**V5-MOSPD2 pull-down from human foreskin fibroblasts infected with Toxoplasma gondii ME49**

MOSPD2 is a host endoplasmic reticulum membrane protein with a CRAL/TRIO lipid-transfer domain, an MSP domain that binds FFAT motifs, and a C-terminal tail anchor. It gathers at the parasitophorous vacuole membrane that surrounds intracellular Toxoplasma. Human foreskin fibroblasts stably expressing V5-tagged MOSPD2 were infected with the type II ME49 strain for about 19 hours, lysed, and captured with anti-V5 nanobodies. Untagged fibroblasts infected and processed the same way served as the control.

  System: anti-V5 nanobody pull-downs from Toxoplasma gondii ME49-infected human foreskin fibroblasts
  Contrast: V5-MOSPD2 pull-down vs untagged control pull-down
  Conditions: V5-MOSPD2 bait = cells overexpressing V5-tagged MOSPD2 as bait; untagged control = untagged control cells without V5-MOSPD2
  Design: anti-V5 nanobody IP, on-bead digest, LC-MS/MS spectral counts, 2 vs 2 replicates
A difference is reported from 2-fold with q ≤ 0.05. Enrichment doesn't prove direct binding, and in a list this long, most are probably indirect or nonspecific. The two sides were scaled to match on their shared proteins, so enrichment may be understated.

Of 874 proteins compared, 157 were enriched.

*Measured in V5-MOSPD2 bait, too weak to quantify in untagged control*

| symbol | protein | matched species | replicates detected |
| --- | --- | --- | --- |
| MOSPD2 | Motile sperm domain-containing protein 2 | Homo sapiens | 2/2 |
| VAPA | Vesicle-associated membrane protein-associated protein A | Homo sapiens | 2/2 |
| LETM1 | Mitochondrial proton/calcium exchanger protein | Homo sapiens | 2/2 |
| TGME49_258580 | rhoptry protein ROP17 | Toxoplasma gondii | 2/2 |
| OSBPL1A | Oxysterol-binding protein-related protein 1 | Homo sapiens | 2/2 |
| VAPB | Vesicle-associated membrane protein-associated protein B/C | Homo sapiens | 2/2 |
| RAB1B | Ras-related protein Rab-1B | Homo sapiens | 2/2 |
| SRPRA | Signal recognition particle receptor subunit alpha | Homo sapiens | 2/2 |
| IMMT | MICOS complex subunit MIC60 | Homo sapiens | 2/2 |
| RRBP1 | Ribosome-binding protein 1 | Homo sapiens | 2/2 |
| TBL2 | Transducin beta-like protein 2 | Homo sapiens | 2/2 |
| ATP1A1 | Sodium/potassium-transporting ATPase subunit alpha-1 | Homo sapiens | 2/2 |
| CCDC47 | PAT complex subunit CCDC47 | Homo sapiens | 2/2 |
| ESYT1 | Extended synaptotagmin-1 | Homo sapiens | 2/2 |
| ASPH | Aspartyl/asparaginyl beta-hydroxylase | Homo sapiens | 2/2 |
| LMAN2 | Vesicular integral-membrane protein VIP36 | Homo sapiens | 2/2 |
| WLS | Protein wntless homolog | Homo sapiens | 2/2 |
| LMAN1 | Protein ERGIC-53 | Homo sapiens | 2/2 |
| STAT1 | Signal transducer and activator of transcription 1-alpha/beta | Homo sapiens | 2/2 |
| TGME49_243800 | long-chain fatty acid CoA ligase, putative | Toxoplasma gondii | 2/2 |
| EEF1G | Elongation factor 1-gamma | Homo sapiens | 2/2 |
| ITGA2 | Integrin alpha-2 | Homo sapiens | 2/2 |
| TGME49_288650 | dense granule protein GRA12 | Toxoplasma gondii | 2/2 |
| STX4 | Syntaxin-4 | Homo sapiens | 2/2 |
| ATL3 | Atlastin-3 | Homo sapiens | 2/2 |
| PITPNM1 | Membrane-associated phosphatidylinositol transfer protein 1 | Homo sapiens | 2/2 |
| TMED9 | Transmembrane emp24 domain-containing protein 9 | Homo sapiens | 2/2 |
| LEMD2 | LEM domain-containing protein 2 | Homo sapiens | 2/2 |
| ATP2B4 | Plasma membrane calcium-transporting ATPase 4 | Homo sapiens | 2/2 |
| RHOA | Transforming protein RhoA | Homo sapiens | 2/2 |
| PHB1 | Prohibitin 1 | Homo sapiens | 2/2 |
| ATP2B1 | Plasma membrane calcium-transporting ATPase 1 | Homo sapiens | 2/2 |
| CCT3 | T-complex protein 1 subunit gamma | Homo sapiens | 2/2 |
| UQCRC2 | Cytochrome b-c1 complex subunit 2, mitochondrial | Homo sapiens | 2/2 |
| COMT | Catechol O-methyltransferase | Homo sapiens | 2/2 |
| PHB2 | Prohibitin-2 | Homo sapiens | 2/2 |
| STT3A | Dolichyl-diphosphooligosaccharide--protein glycosyltransferase subunit STT3A | Homo sapiens | 2/2 |
| TGME49_230980 | myosin I | Toxoplasma gondii | 2/2 |
| HMOX1 | Heme oxygenase 1 | Homo sapiens | 2/2 |
| GCN1 | Stalled ribosome sensor GCN1 | Homo sapiens | 2/2 |
| OSBPL3 | Oxysterol-binding protein-related protein 3 | Homo sapiens | 2/2 |
| CSPG4 | Chondroitin sulfate proteoglycan 4 | Homo sapiens | 2/2 |
| GPX8 | Probable glutathione peroxidase 8 | Homo sapiens | 2/2 |
| TGME49_205250 | rhoptry protein ROP18 | Toxoplasma gondii | 2/2 |
| CD59 | CD59 glycoprotein | Homo sapiens | 2/2 |
| TOR1AIP1 | Torsin-1A-interacting protein 1 | Homo sapiens | 2/2 |
| NSDHL | Sterol-4-alpha-carboxylate 3-dehydrogenase, decarboxylating | Homo sapiens | 2/2 |
| APMAP | Adipocyte plasma membrane-associated protein | Homo sapiens | 2/2 |
| MLEC | Malectin | Homo sapiens | 2/2 |
| RMDN3 | Regulator of microtubule dynamics protein 3 | Homo sapiens | 2/2 |
| SCAMP2 | Secretory carrier-associated membrane protein 2 | Homo sapiens | 2/2 |
| TM9SF3 | Transmembrane 9 superfamily member 3 | Homo sapiens | 2/2 |
| BSG | Basigin | Homo sapiens | 2/2 |
| EGFR | Epidermal growth factor receptor | Homo sapiens | 2/2 |
| POR | NADPH--cytochrome P450 reductase | Homo sapiens | 2/2 |
| VDAC2 | Non-selective voltage-gated ion channel VDAC2 | Homo sapiens | 2/2 |
| EEF1D | Elongation factor 1-delta | Homo sapiens | 2/2 |
| BZW1 | eIF5-mimic protein 2 | Homo sapiens | 2/2 |
| RAB6A | Ras-related protein Rab-6A | Homo sapiens | 2/2 |
| BCAP31 | B-cell receptor-associated protein 31 | Homo sapiens | 2/2 |
| RALA | Ras-related protein Ral-A | Homo sapiens | 2/2 |
| MRC2 | C-type mannose receptor 2 | Homo sapiens | 2/2 |
| COX4I1 | Cytochrome c oxidase subunit 4 isoform 1, mitochondrial | Homo sapiens | 2/2 |
| MTDH | Protein LYRIC | Homo sapiens | 2/2 |
| CYP51A1 | Lanosterol 14-alpha demethylase | Homo sapiens | 2/2 |
| ACSL3 | Fatty acid CoA ligase Acsl3 | Homo sapiens | 2/2 |
| GALNT2 | Polypeptide N-acetylgalactosaminyltransferase 2 | Homo sapiens | 2/2 |
| ARL8B | ADP-ribosylation factor-like protein 8B | Homo sapiens | 2/2 |
| RAB8A | Ras-related protein Rab-8A | Homo sapiens | 2/2 |
| PTGS2 | Prostaglandin G/H synthase 2 | Homo sapiens | 2/2 |
| VAMP3 | Vesicle-associated membrane protein 3 | Homo sapiens | 2/2 |
| TRAM1 | Translocating chain-associated membrane protein 1 | Homo sapiens | 2/2 |
| GANAB | Neutral alpha-glucosidase AB | Homo sapiens | 2/2 |
| ITGAV | Integrin alpha-V | Homo sapiens | 2/2 |
| TGME49_247350 | thioredoxin domain-containing protein | Toxoplasma gondii | 2/2 |
| ITGA5 | Integrin alpha-5 | Homo sapiens | 2/2 |
| ATP5PB | ATP synthase peripheral stalk subunit b, mitochondrial | Homo sapiens | 2/2 |
| CSE1L | Exportin-2 | Homo sapiens | 2/2 |
| SLC25A24 | Mitochondrial adenyl nucleotide antiporter SLC25A24 | Homo sapiens | 2/2 |
| TGME49_310000 | membrane protein, putative | Toxoplasma gondii | 2/2 |
| PGRMC2 | Membrane-associated progesterone receptor component 2 | Homo sapiens | 2/2 |
| TECR | Very-long-chain enoyl-CoA reductase | Homo sapiens | 2/2 |
| FKBP11 | Peptidyl-prolyl cis-trans isomerase FKBP11 | Homo sapiens | 2/2 |
| PPP2R1A | Serine/threonine-protein phosphatase 2A 65 kDa regulatory subunit A alpha isoform | Homo sapiens | 2/2 |
| DHRS7 | Dehydrogenase/reductase SDR family member 7 | Homo sapiens | 2/2 |
| NRP1 | Neuropilin-1 | Homo sapiens | 2/2 |
| SLC7A1 | High affinity cationic amino acid transporter 1 | Homo sapiens | 2/2 |
| PDGFRB | Platelet-derived growth factor receptor beta | Homo sapiens | 2/2 |
| SAR1A | Small COPII coat GTPase SAR1A | Homo sapiens | 2/2 |
| SPCS2 | Signal peptidase complex subunit 2 | Homo sapiens | 2/2 |
| MOGS | Mannosyl-oligosaccharide glucosidase | Homo sapiens | 2/2 |
| RPL36A/RPL36AL | Large ribosomal subunit protein eL42 | Homo sapiens | 2/2 |
| RAB18 | Ras-related protein Rab-18 | Homo sapiens | 2/2 |
| TGME49_233480 | SAG-related sequence SRS29C | Toxoplasma gondii | 2/2 |
| TMX1 | Thioredoxin-related transmembrane protein 1 | Homo sapiens | 2/2 |
| CAV1 | Caveolin-1 | Homo sapiens | 2/2 |
| IKBIP | Inhibitor of nuclear factor kappa-B kinase-interacting protein | Homo sapiens | 2/2 |
| STX7 | Syntaxin-7 | Homo sapiens | 2/2 |
| PGAM5 | Serine/threonine-protein phosphatase PGAM5, mitochondrial | Homo sapiens | 2/2 |
| HSD17B12 | Very-long-chain 3-oxoacyl-CoA reductase | Homo sapiens | 2/2 |
| SACM1L | Phosphatidylinositol-3-phosphatase SAC1 | Homo sapiens | 2/2 |
| TGME49_288380 | heat shock protein HSP90 | Toxoplasma gondii | 2/2 |
| RAB1A | Ras-related protein Rab-1A | Homo sapiens | 2/2 |
| SCAMP3 | Secretory carrier-associated membrane protein 3 | Homo sapiens | 2/2 |
| GNAI2 | Guanine nucleotide-binding protein G(i) subunit alpha-2 | Homo sapiens | 2/2 |
| SCAMP1 | Secretory carrier-associated membrane protein 1 | Homo sapiens | 2/2 |
| VDAC3 | Non-selective voltage-gated ion channel VDAC3 | Homo sapiens | 2/2 |
| SEC63 | Translocation protein SEC63 homolog | Homo sapiens | 2/2 |
| RDH11 | Retinol dehydrogenase 11 | Homo sapiens | 2/2 |
| MXRA7 | Matrix-remodeling-associated protein 7 | Homo sapiens | 2/2 |
| RAB32 | Ras-related protein Rab-32 | Homo sapiens | 2/2 |
| PTPN1 | Tyrosine-protein phosphatase non-receptor type 1 | Homo sapiens | 2/2 |
| SLC1A5 | Neutral amino acid transporter B(0) | Homo sapiens | 2/2 |
| S100A6 | Protein S100-A6 | Homo sapiens | 2/2 |
| PRKAR2A | cAMP-dependent protein kinase type II-alpha regulatory subunit | Homo sapiens | 2/2 |
| CAVIN3 | Caveolae-associated protein 3 | Homo sapiens | 2/2 |
| CCT6A | T-complex protein 1 subunit zeta | Homo sapiens | 2/2 |
| STARD3NL | STARD3 N-terminal-like protein | Homo sapiens | 2/2 |
| GLG1 | Golgi apparatus protein 1 | Homo sapiens | 2/2 |
| NCLN | BOS complex subunit NCLN | Homo sapiens | 2/2 |
| RAP1BL/RAP1B | Ras-related protein Rap-1b-like protein | Homo sapiens | 2/2 |
| LMO7 | LIM domain only protein 7 | Homo sapiens | 2/2 |
| SURF4 | Surfeit locus protein 4 | Homo sapiens | 2/2 |
| ARFGAP1 | ADP-ribosylation factor GTPase-activating protein 1 | Homo sapiens | 2/2 |
| TNPO1 | Transportin-1 | Homo sapiens | 2/2 |
| CHCHD3 | MICOS complex subunit MIC19 | Homo sapiens | 2/2 |
| LRP1 | Prolow-density lipoprotein receptor-related protein 1 | Homo sapiens | 2/2 |
| PTRH2 | Peptidyl-tRNA hydrolase 2, mitochondrial | Homo sapiens | 2/2 |
| ACSL1 | Long-chain-fatty-acid--CoA ligase 1 | Homo sapiens | 2/2 |
| TM9SF4 | Transmembrane 9 superfamily member 4 | Homo sapiens | 2/2 |
| PRRC2C | Protein PRRC2C | Homo sapiens | 2/2 |
| SLC16A3 | Monocarboxylate transporter 4 | Homo sapiens | 2/2 |
| TGME49_239740 | dense granule protein GRA14 | Toxoplasma gondii | 2/2 |
| SLC2A1 | Solute carrier family 2, facilitated glucose transporter member 1 | Homo sapiens | 2/2 |
| ACSL4 | Long-chain-fatty-acid--CoA ligase 4 | Homo sapiens | 2/2 |
| SCCPDH | Saccharopine dehydrogenase-like oxidoreductase | Homo sapiens | 2/2 |
| ELOVL1 | Very long chain fatty acid elongase 1 | Homo sapiens | 2/2 |
| FNDC3B | Fibronectin type III domain-containing protein 3B | Homo sapiens | 2/2 |
| HMOX2 | Heme oxygenase 2 | Homo sapiens | 2/2 |
| ARL1 | ADP-ribosylation factor-like protein 1 | Homo sapiens | 2/2 |
| FAF2 | FAS-associated factor 2 | Homo sapiens | 2/2 |
| SFXN3 | Sideroflexin-3 | Homo sapiens | 2/2 |
| STT3B | Dolichyl-diphosphooligosaccharide--protein glycosyltransferase subunit STT3B | Homo sapiens | 2/2 |
| ZMPSTE24 | CAAX prenyl protease 1 homolog | Homo sapiens | 2/2 |
| PTK7 | Inactive tyrosine-protein kinase 7 | Homo sapiens | 2/2 |
| DCAKD | Dephospho-CoA kinase domain-containing protein | Homo sapiens | 2/2 |
| NOMO3/NOMO1/NOMO2 | BOS complex subunit NOMO3 | Homo sapiens | 2/2 |
| GPD2 | Glycerol-3-phosphate dehydrogenase, mitochondrial | Homo sapiens | 2/2 |
| RAB21 | Ras-related protein Rab-21 | Homo sapiens | 2/2 |
| ATP5PD | ATP synthase peripheral stalk subunit d, mitochondrial | Homo sapiens | 2/2 |
| NNT | NAD(P) transhydrogenase, mitochondrial | Homo sapiens | 2/2 |
| MT-CO2 | Cytochrome c oxidase subunit 2 | Homo sapiens | 2/2 |
| ERLIN1 | Erlin-1 | Homo sapiens | 2/2 |
| TGOLN2 | Trans-Golgi network integral membrane protein 2 | Homo sapiens | 2/2 |
| MPZL1 | Myelin protein zero-like protein 1 | Homo sapiens | 2/2 |
| TUBA1C | Tubulin alpha-1C chain | Homo sapiens | 2/2 |
| PIGK | GPI-anchor transamidase | Homo sapiens | 2/2 |

The known MOSPD2 partners VAPA and VAPB co-purify with the bait. So do the parasite vacuole-membrane proteins ROP17 and GRA14, which fits MOSPD2 associating with the parasite vacuole. Many host ER and mitochondrial membrane proteins, such as LETM1 and MIC60, are also enriched; these may reflect membrane contact sites or co-solubilized membranes around an overexpressed bait rather than direct binding.